Protein content of human iPSC-derived cortical brain organoids from an isogenic control line (rows 1–566 of 3963)

Cortical brain organoids were grown from human induced pluripotent stem cells in which a familial Alzheimer's disease mutation in presenilin 1 (PSEN1 exon 9 deletion) had been corrected, giving a genetically matched control line. The organoids were patterned towards cortex with dual SMAD and WNT inhibition, then matured for several weeks in neuronal medium with growth factors and neurotrophins. These organoids were left untreated and serve as the baseline against which the mutant line and ferroptosis-modulating treatments are compared.

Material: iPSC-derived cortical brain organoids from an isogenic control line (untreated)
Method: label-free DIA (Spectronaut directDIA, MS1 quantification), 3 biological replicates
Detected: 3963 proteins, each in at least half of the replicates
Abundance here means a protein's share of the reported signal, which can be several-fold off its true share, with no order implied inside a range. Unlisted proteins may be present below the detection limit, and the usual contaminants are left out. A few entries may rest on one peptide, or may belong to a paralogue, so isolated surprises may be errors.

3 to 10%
gene_name,name
H2AC4/H2AC25/H2AC6,Histone H2A type 1-B/E
H4C1,Histone H4
TUBA1B,Tubulin alpha-1B chain

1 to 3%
gene_name,protein
ACTG1,"Actin, cytoplasmic 2"
EEF1A1,Elongation factor 1-alpha 1
H2BC12/H2BC12L/H2BC5/…,Histone H2B type 1-K
H3C1,Histone H3.1
TUBA4B,Tubulin-like protein alpha-4B
TUBB,Tubulin beta chain
TUBB2A,Tubulin beta-2A chain
TUBB2B,Tubulin beta-2B chain
TUBB4B,Tubulin beta-4B chain
VIM,Vimentin

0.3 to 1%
gene,name
ATP5F1A,"ATP synthase F(1) complex subunit alpha, mitochondrial"
ATP5F1B,"ATP synthase F(1) complex subunit beta, mitochondrial"
CFL1,Cofilin-1
CKB,Creatine kinase B-type
CRMP1,Dihydropyrimidinase-related protein 1
CSE1L,Exportin-2
DPYSL2,Dihydropyrimidinase-related protein 2
DPYSL3,Dihydropyrimidinase-related protein 3
GAPDH,Glyceraldehyde-3-phosphate dehydrogenase
H1-4,Histone H1.4
H2AZ1/H2AZ2,Histone H2A.Z
H2BC20P/H2BC19P,Putative histone H2B type 2-C
HNRNPA2B1,Heterogeneous nuclear ribonucleoproteins A2/B1
HSP90AA1,Heat shock protein HSP 90-alpha
HSP90AB1,Heat shock protein HSP 90-beta
LDHB,L-lactate dehydrogenase B chain
MAP1B,Microtubule-associated protein 1B
PKM,Pyruvate kinase PKM
PPIA,Peptidyl-prolyl cis-trans isomerase A
UCHL1,Ubiquitin carboxyl-terminal hydrolase isozyme L1
YWHAE,14-3-3 protein epsilon

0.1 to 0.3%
gene,name
AGO2,Protein argonaute-2
ALDOA,Fructose-bisphosphate aldolase A
ANXA5,Annexin A5
ARF3/ARF1,ADP-ribosylation factor 3
ARF4,ADP-ribosylation factor 4
CCT2,T-complex protein 1 subunit beta
CCT8,T-complex protein 1 subunit theta
CLTC,Clathrin heavy chain 1
CLU,Clusterin
CRABP1,Cellular retinoic acid-binding protein 1
DBN1,Drebrin
DDX39A,ATP-dependent RNA helicase DDX39A
DDX5,Probable ATP-dependent RNA helicase DDX5
DPYSL5,Dihydropyrimidinase-related protein 5
EEF2,Elongation factor 2
EIF4A1,Eukaryotic initiation factor 4A-I
ENO1,Alpha-enolase
ENO2,Gamma-enolase
FABP7,"Fatty acid-binding protein, brain"
FSCN1,Fascin
GDI1,Rab GDP dissociation inhibitor alpha
GDI2,Rab GDP dissociation inhibitor beta
GNAI2,Guanine nucleotide-binding protein G(i) subunit alpha-2
GNB1,Guanine nucleotide-binding protein G(I)/G(S)/G(T) subunit beta-1
GNB2,Guanine nucleotide-binding protein G(I)/G(S)/G(T) subunit beta-2
GOT2,"Aspartate aminotransferase, mitochondrial"
GSTP1,Glutathione S-transferase P
H1-5,Histone H1.5
H2AC21,Histone H2A type 2-B
H3-7,Histone H3-7
HNRNPA1,Heterogeneous nuclear ribonucleoprotein A1
HNRNPC,Heterogeneous nuclear ribonucleoproteins C1/C2
HNRNPH1,Heterogeneous nuclear ribonucleoprotein H
HNRNPK,Heterogeneous nuclear ribonucleoprotein K
HNRNPR,Heterogeneous nuclear ribonucleoprotein R
HNRNPU,Heterogeneous nuclear ribonucleoprotein U
HSP90B1,Endoplasmin
HSPA1A/HSPA1B,Heat shock 70 kDa protein 1A
HSPA5,Endoplasmic reticulum chaperone BiP
HSPA8,Heat shock cognate 71 kDa protein
HSPD1,"60 kDa heat shock protein, mitochondrial"
IDH2,"Isocitrate dehydrogenase [NADP], mitochondrial"
INA,Alpha-internexin
LDHA,L-lactate dehydrogenase A chain
MACROH2A1,Core histone macro-H2A.1
MAP1LC3B2/MAP1LC3B,Microtubule-associated protein 1 light chain 3 beta 2
MDH2,"Malate dehydrogenase, mitochondrial"
MIF,Macrophage migration inhibitory factor
NCAM1,Neural cell adhesion molecule 1
NES,Nestin
NME2,Nucleoside diphosphate kinase B
NONO,Non-POU domain-containing octamer-binding protein
PDIA3,Protein disulfide-isomerase A3
PFN1,Profilin-1
PFN2,Profilin-2
PGAM1,Phosphoglycerate mutase 1
PGK1,Phosphoglycerate kinase 1
PHB2,Prohibitin-2
PHGDH,D-3-phosphoglycerate dehydrogenase
PRDX1,Peroxiredoxin-1
PRDX2,Peroxiredoxin-2
PRDX6,Peroxiredoxin-6
PSAT1,Phosphoserine aminotransferase
RAB5C,Ras-related protein Rab-5C
RAB7A,Ras-related protein Rab-7a
RAN,GTP-binding nuclear protein Ran
RPS2,Small ribosomal subunit protein uS5
RPS27A,Ubiquitin-ribosomal protein eS31 fusion protein
RPS3,Small ribosomal subunit protein uS3
RPSA,Small ribosomal subunit protein uS2
RTN3,Reticulon-3
SLC25A3,Solute carrier family 25 member 3
SLC25A4,ADP/ATP translocase 1
SNRPD3,Small nuclear ribonucleoprotein Sm D3
SRP72,Signal recognition particle subunit SRP72
SRSF1,Serine/arginine-rich splicing factor 1
TPI1,Triosephosphate isomerase
TUBB6,Tubulin beta-6 chain
VDAC1,Non-selective voltage-gated ion channel VDAC1
VDAC2,Non-selective voltage-gated ion channel VDAC2
XRCC6,X-ray repair cross-complementing protein 6
YWHAB,14-3-3 protein beta/alpha
YWHAQ,14-3-3 protein theta
YWHAZ,14-3-3 protein zeta/delta

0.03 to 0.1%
gene,protein
AARS1,"Alanine--tRNA ligase, cytoplasmic"
ABAT,"4-aminobutyrate aminotransferase, mitochondrial"
ACO2,"Aconitate hydratase, mitochondrial"
ACOT7,Cytosolic acyl coenzyme A thioester hydrolase
ACTR1A,Alpha-centractin
ACTR1B,Beta-centractin
ACTR2,Actin-related protein 2
ACTR3,Actin-related protein 3
ADH5,Alcohol dehydrogenase class-3
AGRN,Agrin
AHCY,Adenosylhomocysteinase
AHDC1,Transcription factor Gibbin
AK1,Adenylate kinase isoenzyme 1
AKR1B1,Aldo-keto reductase family 1 member B1
ALDH7A1,Alpha-aminoadipic semialdehyde dehydrogenase
ALDH9A1,4-trimethylaminobutyraldehyde dehydrogenase
ANP32A,Acidic leucine-rich nuclear phosphoprotein 32 family member A
ANXA2,Annexin A2
ANXA6,Annexin A6
APEX1,DNA repair nuclease/redox regulator APEX1
APMAP,Adipocyte plasma membrane-associated protein
ARHGDIA,Rho GDP-dissociation inhibitor 1
ARPC1A,Actin-related protein 2/3 complex subunit 1A
ARPC2,Actin-related protein 2/3 complex subunit 2
ARPC4,Actin-related protein 2/3 complex subunit 4
ATAT1,Alpha-tubulin N-acetyltransferase 1
ATP1A2,Sodium/potassium-transporting ATPase subunit alpha-2
ATP1A3,Sodium/potassium-transporting ATPase subunit alpha-3
ATP5F1C,"ATP synthase F(1) complex subunit gamma, mitochondrial"
ATP5PB,"ATP synthase peripheral stalk subunit b, mitochondrial"
ATP5PD,"ATP synthase peripheral stalk subunit d, mitochondrial"
ATP5PO,"ATP synthase peripheral stalk subunit OSCP, mitochondrial"
BSG,Basigin
C3,Complement C3
CALM1/CALM2/CALM3,Calmodulin-1
CALR,Calreticulin
CAND1,Cullin-associated NEDD8-dissociated protein 1
CANX,Calnexin
CAP1,Adenylyl cyclase-associated protein 1
CAPZA1,F-actin-capping protein subunit alpha-1
CAPZB,F-actin-capping protein subunit beta
CARHSP1,Calcium-regulated heat-stable protein 1
CCT3,T-complex protein 1 subunit gamma
CCT4,T-complex protein 1 subunit delta
CCT5,T-complex protein 1 subunit epsilon
CCT6A,T-complex protein 1 subunit zeta
CCT6B,T-complex protein 1 subunit zeta-2
CCT7,T-complex protein 1 subunit eta
CDC42,Cell division control protein 42 homolog
CIAPIN1,Anamorsin
CIRBP,Cold-inducible RNA-binding protein
CKAP4,Cytoskeleton-associated protein 4
CNDP2,Cytosolic non-specific dipeptidase
CORO1C,Coronin-1C
CRYZ,Quinone oxidoreductase
CS,"Citrate synthase, mitochondrial"
CSNK2A1,Casein kinase II subunit alpha
CSTB,Cystatin-B
CTSD,Cathepsin D
CYB5R3,NADH-cytochrome b5 reductase 3
CYP2C18,Cytochrome P450 2C18
DARS1,"Aspartate--tRNA ligase, cytoplasmic"
DBI,Acyl-CoA-binding protein
DCLK1,Serine/threonine-protein kinase DCLK1
DCX,Neuronal migration protein doublecortin
DCXR,L-xylulose reductase
DDAH1,"N(G),N(G)-dimethylarginine dimethylaminohydrolase 1"
DDAH2,Putative hydrolase DDAH2
DDOST,Dolichyl-diphosphooligosaccharide--protein glycosyltransferase 48 kDa subunit
DDX1,ATP-dependent RNA helicase DDX1
DDX17,Probable ATP-dependent RNA helicase DDX17
DDX3X,ATP-dependent RNA helicase DDX3X
DHX15,ATP-dependent RNA helicase DHX15
DHX9,ATP-dependent RNA helicase A
DLST,"Dihydrolipoyllysine-residue succinyltransferase component of 2-oxoglutarate dehydrogenase complex, mitochondrial"
DPYSL4,Dihydropyrimidinase-related protein 4
DSTN,Destrin
DYNC1H1,Cytoplasmic dynein 1 heavy chain 1
DYNC1LI1,Cytoplasmic dynein 1 light intermediate chain 1
DYNC1LI2,Cytoplasmic dynein 1 light intermediate chain 2
DYNLL1,"Dynein light chain 1, cytoplasmic"
EEF1A2,Elongation factor 1-alpha 2
EEF1B2,Elongation factor 1-beta
EEF1D,Elongation factor 1-delta
EEF1G,Elongation factor 1-gamma
EIF4A2,Eukaryotic initiation factor 4A-II
EIF4A3,Eukaryotic initiation factor 4A-III
EIF5A,Eukaryotic translation initiation factor 5A-1
ELAVL1,ELAV-like protein 1
ELAVL3,ELAV-like protein 3
ELOB,Elongin-B
ENOPH1,Enolase-phosphatase E1
ERH,Enhancer of rudimentary homolog
ERP29,Endoplasmic reticulum resident protein 29
ESD,S-formylglutathione hydrolase
FABP5,Fatty acid-binding protein 5
FKBP4,Peptidyl-prolyl cis-trans isomerase FKBP4
FLNA,Filamin-A
GANAB,Neutral alpha-glucosidase AB
GARS1,Glycine--tRNA ligase
GGH,Gamma-glutamyl hydrolase
GLO1,Lactoylglutathione lyase
GLOD4,Glyoxalase domain-containing protein 4
GLUD1,"Glutamate dehydrogenase 1, mitochondrial"
GNAO1,Guanine nucleotide-binding protein G(o) subunit alpha
GNAS,Guanine nucleotide-binding protein G(s) subunit alpha isoforms short
GPI,Glucose-6-phosphate isomerase
GPM6A,Neuronal membrane glycoprotein M6-a
GSN,Gelsolin
H1-0,Histone H1.0
H1-10,Histone H1.10
HACD3,Very-long-chain (3R)-3-hydroxyacyl-CoA dehydratase 3
HADH,"Hydroxyacyl-coenzyme A dehydrogenase, mitochondrial"
HAS1,Hyaluronan synthase 1
HINT1,Adenosine 5'-monophosphoramidase HINT1
HK1,Hexokinase-1
HMGB1,High mobility group protein B1
HNRNPA3,Heterogeneous nuclear ribonucleoprotein A3
HNRNPD,Heterogeneous nuclear ribonucleoprotein D0
HNRNPH3,Heterogeneous nuclear ribonucleoprotein H3
HNRNPL,Heterogeneous nuclear ribonucleoprotein L
HNRNPM,Heterogeneous nuclear ribonucleoprotein M
HNRNPUL2,Heterogeneous nuclear ribonucleoprotein U-like protein 2
HP1BP3,Heterochromatin protein 1-binding protein 3
HSP90AB4P,Putative heat shock protein HSP 90-beta 4
HSPA4,Heat shock 70 kDa protein 4
HSPA4L,Heat shock 70 kDa protein 4L
HSPA9,"Stress-70 protein, mitochondrial"
HSPB1,Heat shock protein beta-1
HSPE1,"10 kDa heat shock protein, mitochondrial"
HYOU1,Hypoxia up-regulated protein 1
IDH1,Isocitrate dehydrogenase [NADP] cytoplasmic
IGLL5,Immunoglobulin lambda-like polypeptide 5
ILF2,Interleukin enhancer-binding factor 2
ILF3,Interleukin enhancer-binding factor 3
IMMT,MICOS complex subunit MIC60
INS,Insulin
KIF5C,Kinesin heavy chain isoform 5C
KPNB1,Importin subunit beta-1
LCMT1,Leucine carboxyl methyltransferase 1
LMAN2,Vesicular integral-membrane protein VIP36
LMNB1,Lamin-B1
LMNB2,Lamin-B2
LRRC47,Leucine-rich repeat-containing protein 47
LRRK1,Leucine-rich repeat serine/threonine-protein kinase 1
MACROH2A2,Core histone macro-H2A.2
MAP2,Microtubule-associated protein 2
MAPK1,Mitogen-activated protein kinase 1
MAPK15,Mitogen-activated protein kinase 15
MAPRE1,Microtubule-associated protein RP/EB family member 1
MATR3,Matrin-3
MCTS1,Malignant T-cell-amplified sequence 1
MDH1,"Malate dehydrogenase, cytoplasmic"
MSN,Moesin
MT-ATP6,ATP synthase F(0) complex subunit a
MTHFD1,"C-1-tetrahydrofolate synthase, cytoplasmic"
MYH10,Myosin-10
NAP1L1,Nucleosome assembly protein 1-like 1
NAP1L4,Nucleosome assembly protein 1-like 4
NARS1,"Asparagine--tRNA ligase, cytoplasmic"
NCL,Nucleolin
NEFL,Neurofilament light polypeptide
NEFM,Neurofilament medium polypeptide
NIPSNAP1,Protein NipSnap homolog 1
NME1,Nucleoside diphosphate kinase A
NNT,"NAD(P) transhydrogenase, mitochondrial"
NPEPPS,Puromycin-sensitive aminopeptidase
NPM1,Nucleophosmin
NSF,Vesicle-fusing ATPase
NUTF2,Nuclear transport factor 2
OLA1,Obg-like ATPase 1
OTUB1,Ubiquitin thioesterase OTUB1
P0DOX7,Immunoglobulin kappa light chain
P4HB,Protein disulfide-isomerase
PA2G4,Proliferation-associated protein 2G4
PABPC1,Polyadenylate-binding protein 1
PAFAH1B1,Platelet-activating factor acetylhydrolase IB subunit beta
PAFAH1B2,Platelet-activating factor acetylhydrolase IB subunit alpha2
PAFAH1B3,Platelet-activating factor acetylhydrolase IB subunit alpha1
PAICS,Bifunctional phosphoribosylaminoimidazole carboxylase/phosphoribosylaminoimidazole succinocarboxamide synthetase
PARD6G/PARD6B/PARD6A,Partitioning defective 6 homolog gamma
PARK7,Parkinson disease protein 7
PARP1,Poly [ADP-ribose] polymerase 1
PCBP1,Poly(rC)-binding protein 1
PCBP2,Poly(rC)-binding protein 2
PDIA4,Protein disulfide-isomerase A4
PDIA6,Protein disulfide-isomerase A6
PEA15,Astrocytic phosphoprotein PEA-15
PEBP1,Phosphatidylethanolamine-binding protein 1
PFKL,"ATP-dependent 6-phosphofructokinase, liver type"
PFKM,"ATP-dependent 6-phosphofructokinase, muscle type"
PGD,"6-phosphogluconate dehydrogenase, decarboxylating"
PGLS,6-phosphogluconolactonase
PGRMC1,Membrane-associated progesterone receptor component 1
PHB1,Prohibitin 1
PHPT1,14 kDa phosphohistidine phosphatase
PI15,Peptidase inhibitor 15
POTEI,POTE ankyrin domain family member I
PPIB,Peptidyl-prolyl cis-trans isomerase B
PPP1CC,Serine/threonine-protein phosphatase PP1-gamma catalytic subunit
PPP2CB/PPP2CA,Serine/threonine-protein phosphatase 2A catalytic subunit beta isoform
PPP2R1A,Serine/threonine-protein phosphatase 2A 65 kDa regulatory subunit A alpha isoform
PRAF2,PRA1 family protein 2
PRDX4,Peroxiredoxin-4
PRDX5,"Peroxiredoxin-5, mitochondrial"
PRKACA,cAMP-dependent protein kinase catalytic subunit alpha
PRKDC,DNA-dependent protein kinase catalytic subunit
PSMA1,Proteasome subunit alpha type-1
PSMA3,Proteasome subunit alpha type-3
PSMA5,Proteasome subunit alpha type-5
PSMA6,Proteasome subunit alpha type-6
PSMA7,Proteasome subunit alpha type-7
PSMC1,26S proteasome regulatory subunit 4
PSMC2,26S proteasome regulatory subunit 7
PSMC3,26S proteasome regulatory subunit 6A
PSMD11,26S proteasome non-ATPase regulatory subunit 11
PSMD13,26S proteasome non-ATPase regulatory subunit 13
PSMD2,26S proteasome non-ATPase regulatory subunit 2
PSMD3,26S proteasome non-ATPase regulatory subunit 3
PSMD7,26S proteasome non-ATPase regulatory subunit 7
PSMD8,26S proteasome non-ATPase regulatory subunit 8
PTGES3,Prostaglandin E synthase 3
PYGB,"Glycogen phosphorylase, brain form"
RAB11B,Ras-related protein Rab-11B
RAB14,Ras-related protein Rab-14
RAB18,Ras-related protein Rab-18
RAB2A,Ras-related protein Rab-2A
RAB3D,Ras-related protein Rab-3D
RAB6A,Ras-related protein Rab-6A
RAC1,Ras-related C3 botulinum toxin substrate 1
RACK1,Small ribosomal subunit protein RACK1
RALY,RNA-binding protein Raly
RAP1B,Ras-related protein Rap-1b
RBMX,"RNA-binding motif protein, X chromosome"
RDX,Radixin
RHOA,Transforming protein RhoA
RPL10A,Large ribosomal subunit protein uL1
RPL11,Large ribosomal subunit protein uL5
RPL13,Large ribosomal subunit protein eL13
RPL14,Large ribosomal subunit protein eL14
RPL15,Large ribosomal subunit protein eL15
RPL17,Large ribosomal subunit protein uL22
RPL18,Large ribosomal subunit protein eL18
RPL22,Large ribosomal subunit protein eL22
RPL23A,Large ribosomal subunit protein uL23
RPL24,Large ribosomal subunit protein eL24
RPL26,Large ribosomal subunit protein uL24
RPL27,Large ribosomal subunit protein eL27
RPL27A,Large ribosomal subunit protein uL15
RPL3,Large ribosomal subunit protein uL3
RPL34,Large ribosomal subunit protein eL34
RPL35A,Large ribosomal subunit protein eL33
RPL4,Large ribosomal subunit protein uL4
RPL6,Large ribosomal subunit protein eL6
RPL7,Large ribosomal subunit protein uL30
RPL7A,Large ribosomal subunit protein eL8
RPL8,Large ribosomal subunit protein uL2
RPL9,Large ribosomal subunit protein uL6
RPLP0,Large ribosomal subunit protein uL10
RPN1,Dolichyl-diphosphooligosaccharide--protein glycosyltransferase subunit 1
RPN2,Dolichyl-diphosphooligosaccharide--protein glycosyltransferase subunit 2
RPS13,Small ribosomal subunit protein uS15
RPS14,Small ribosomal subunit protein uS11
RPS15A,Small ribosomal subunit protein uS8
RPS16,Small ribosomal subunit protein uS9
RPS18,Small ribosomal subunit protein uS13
RPS20,Small ribosomal subunit protein uS10
RPS25,Small ribosomal subunit protein eS25
RPS3A,Small ribosomal subunit protein eS1
RPS4X,"Small ribosomal subunit protein eS4, X isoform"
RPS6,Small ribosomal subunit protein eS6
RPS7,Small ribosomal subunit protein eS7
RPS8,Small ribosomal subunit protein eS8
RPS9,Small ribosomal subunit protein uS4
RTCB,RNA-splicing ligase RtcB homolog
RTN1,Reticulon-1
RTN4,Reticulon-4
RUFY3,Protein RUFY3
RUVBL1,RuvB-like 1
RUVBL2,RuvB-like 2
SAR1A,Small COPII coat GTPase SAR1A
SARS1,"Serine--tRNA ligase, cytoplasmic"
SCARB2,Lysosome membrane protein 2
SCRN1,Secernin-1
SEPTIN11,Septin-11
SEPTIN2,Septin-2
SEPTIN7,Septin-7
SERPINH1,Serpin H1
SET,Protein SET
SFPQ,"Splicing factor, proline- and glutamine-rich"
SFXN1,Sideroflexin-1
SHMT2,"Serine hydroxymethyltransferase, mitochondrial"
SLC25A11,Mitochondrial 2-oxoglutarate/malate carrier protein
SLC25A5,ADP/ATP translocase 2
SNRPB/SNRPN,Small nuclear ribonucleoprotein-associated proteins B and B'
SNRPD1,Small nuclear ribonucleoprotein Sm D1
SNRPE,Small nuclear ribonucleoprotein E
SPPL2C,Signal peptide peptidase-like 2C
SPTAN1,"Spectrin alpha chain, non-erythrocytic 1"
SRP9,Signal recognition particle 9 kDa protein
SRSF3,Serine/arginine-rich splicing factor 3
SRSF6,Serine/arginine-rich splicing factor 6
SRSF7,Serine/arginine-rich splicing factor 7
SSB,Lupus La protein
ST13,Hsc70-interacting protein
STIP1,Stress-induced-phosphoprotein 1
STMN1,Stathmin
STMN2,Stathmin-2
STRN,Striatin
STXBP1,Syntaxin-binding protein 1
SUB1,Activated RNA polymerase II transcriptional coactivator p15
SYNCRIP,Heterogeneous nuclear ribonucleoprotein Q
TALDO1,Transaldolase
TBCB,Tubulin-folding cofactor B
TCP1,T-complex protein 1 subunit alpha
TKT,Transketolase
TMPO,"Lamina-associated polypeptide 2, isoforms beta/gamma"
TMSB10,Thymosin beta-10
TPT1,Translationally-controlled tumor protein
TRIM28,Transcription intermediary factor 1-beta
TSNAX,Translin-associated protein X
TUBB3,Tubulin beta-3 chain
TUFM,"Elongation factor Tu, mitochondrial"
TXN,Thioredoxin
UBA1,Ubiquitin-like modifier-activating enzyme 1
UBE2N,Ubiquitin-conjugating enzyme E2 N
UBE2V2,Ubiquitin-conjugating enzyme E2 variant 2
UQCRC1,"Cytochrome b-c1 complex subunit 1, mitochondrial"
VAT1,Synaptic vesicle membrane protein VAT-1 homolog
VCP,Transitional endoplasmic reticulum ATPase
VDAC3,Non-selective voltage-gated ion channel VDAC3
VPS35,Vacuolar protein sorting-associated protein 35
WDR1,WD repeat-containing protein 1
XRCC5,X-ray repair cross-complementing protein 5
YARS1,"Tyrosine--tRNA ligase, cytoplasmic"
YWHAG,14-3-3 protein gamma
YWHAH,14-3-3 protein eta

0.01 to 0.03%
gene_name,description
ABCE1,ATP-binding cassette sub-family E member 1
ACTN1,Alpha-actinin-1
ADD1,Alpha-adducin
ALDH2,"Aldehyde dehydrogenase, mitochondrial"
ALDH6A1,"Methylmalonate-semialdehyde/malonate-semialdehyde dehydrogenase [acylating], mitochondrial"
AP2B1,AP-2 complex subunit beta
AP2S1,AP-2 complex subunit sigma
ARL3,ADP-ribosylation factor-like protein 3
ARPC3,Actin-related protein 2/3 complex subunit 3
ASAH1,Acid ceramidase
ATP2A2,Sarcoplasmic/endoplasmic reticulum calcium ATPase 2
ATP5F1D,"ATP synthase F(1) complex subunit delta, mitochondrial"
ATP6V0C,V-type proton ATPase 16 kDa proteolipid subunit c
ATP6V1E1,V-type proton ATPase subunit E 1
C1QC,Complement C1q subcomponent subunit C
CD81,CD81 antigen
CD9,CD9 antigen
CLIC1,Chloride intracellular channel protein 1
CMAS,N-acylneuraminate cytidylyltransferase
CNN3,Calponin-3
CNTFR,Ciliary neurotrophic factor receptor subunit alpha
COTL1,Coactosin-like protein
DDX39B,Spliceosome RNA helicase DDX39B
DDX6,Probable ATP-dependent RNA helicase DDX6
DTD1,D-aminoacyl-tRNA deacylase 1
DYNC1I2,Cytoplasmic dynein 1 intermediate chain 2
DYNLL2,"Dynein light chain 2, cytoplasmic"
ECH1,"Delta(3,5)-Delta(2,4)-dienoyl-CoA isomerase, mitochondrial"
ECHS1,"Enoyl-CoA hydratase, mitochondrial"
EFTUD2,116 kDa U5 small nuclear ribonucleoprotein component
EIF5,Eukaryotic translation initiation factor 5
FTH1,Ferritin heavy chain
FUBP1,Far upstream element-binding protein 1
FUS,RNA-binding protein FUS
GET3,ATPase GET3
GRHPR,Glyoxylate reductase/hydroxypyruvate reductase
HARS1,"Histidine--tRNA ligase, cytoplasmic"
HNRNPDL,Heterogeneous nuclear ribonucleoprotein D-like
HSD17B10,3-hydroxyacyl-CoA dehydrogenase type-2
HSD17B12,Very-long-chain 3-oxoacyl-CoA reductase
HSD17B4,Peroxisomal multifunctional enzyme type 2
HTRA1,Serine protease HTRA1
IPO5,Importin-5
ISYNA1,Inositol-3-phosphate synthase 1
KHDRBS1,"KH domain-containing, RNA-binding, signal transduction-associated protein 1"
KLC1,Kinesin light chain 1
LAMP2,Lysosome-associated membrane glycoprotein 2
LMAN1,Protein ERGIC-53
MAP4,Microtubule-associated protein 4
MAPRE3,Microtubule-associated protein RP/EB family member 3
MAPT,Microtubule-associated protein tau
MYEF2,Myelin expression factor 2
MYL12B/MYL12A,Myosin regulatory light chain 12B
NAGK,N-acetyl-D-glucosamine kinase
NCALD,Neurocalcin-delta
NDUFS3,"NADH dehydrogenase [ubiquinone] iron-sulfur protein 3, mitochondrial"
NOP56,Nucleolar protein 56
NRAS,GTPase NRas
NUDT21,Cleavage and polyadenylation specificity factor subunit 5
OGA,Protein O-GlcNAcase
OXCT1,"Succinyl-CoA:3-ketoacid coenzyme A transferase 1, mitochondrial"
PCYOX1,Prenylcysteine oxidase 1
PPIL3,Peptidyl-prolyl cis-trans isomerase-like 3
PPP1CA,Serine/threonine-protein phosphatase PP1-alpha catalytic subunit
PRDX3,"Thioredoxin-dependent peroxide reductase, mitochondrial"
PRKAR2B,cAMP-dependent protein kinase type II-beta regulatory subunit
PRPF19,Pre-mRNA-processing factor 19
PSIP1,PC4 and SFRS1-interacting protein
PSMA4,Proteasome subunit alpha type-4
PSMB2,Proteasome subunit beta type-2
PSMC4,26S proteasome regulatory subunit 6B
PSMD14,26S proteasome non-ATPase regulatory subunit 14
RAB1B,Ras-related protein Rab-1B
RALA,Ras-related protein Ral-A
RALB,Ras-related protein Ral-B
RANBP1,Ran-specific GTPase-activating protein
RBBP7,Histone-binding protein RBBP7
RBM8A,RNA-binding protein 8A
RNH1,Ribonuclease inhibitor
RO60,RNA-binding protein RO60
RPL12,Large ribosomal subunit protein uL11
RPL18A,Large ribosomal subunit protein eL20
RPL23,Large ribosomal subunit protein uL14
RPL28,Large ribosomal subunit protein eL28
RPL30,Large ribosomal subunit protein eL30
RPL5,Large ribosomal subunit protein uL18
RPS17,Small ribosomal subunit protein eS17
SEC11A,Signal peptidase complex catalytic subunit SEC11A
SEPTIN3,Neuronal-specific septin-3
SEPTIN9,Septin-9
SGTA,Small glutamine-rich tetratricopeptide repeat-containing protein alpha
SLC25A1,"Tricarboxylate transport protein, mitochondrial"
SLK,STE20-like serine/threonine-protein kinase
SNRPD2,Small nuclear ribonucleoprotein Sm D2
SPTBN1,"Spectrin beta chain, non-erythrocytic 1"
SSRP1,FACT complex subunit SSRP1
SUMO3/SUMO2/SUMO4,Small ubiquitin-related modifier 3
TAGLN3,Transgelin-3
TARS1,"Threonine--tRNA ligase 1, cytoplasmic"
TMED10,Transmembrane emp24 domain-containing protein 10
TMED7,Transmembrane emp24 domain-containing protein 7
TMEM35A,Novel acetylcholine receptor chaperone
TMEM43,Transmembrane protein 43
TPM3,Tropomyosin alpha-3 chain
TRIO,Triple functional domain protein
TUBB8,Tubulin beta-8 chain
TXNL1,Thioredoxin-like protein 1
U2AF2,Splicing factor U2AF 65 kDa subunit
UQCRC2,"Cytochrome b-c1 complex subunit 2, mitochondrial"
USP5,Ubiquitin carboxyl-terminal hydrolase 5
YBX1,Y-box-binding protein 1

Histones, tubulins and cytoplasmic actin lead the list, alongside developing-neuron proteins such as UCHL1, MAP1B, brain creatine kinase and the collapsin response mediator family (DPYSL2, CRMP1, DPYSL3, DPYSL5). High vimentin and CRABP1 point to progenitor and radial glia-like cells mixed with young neurons, as expected for an immature cortical organoid. The three replicates are organoids grown from a single cell line, so they represent one individual.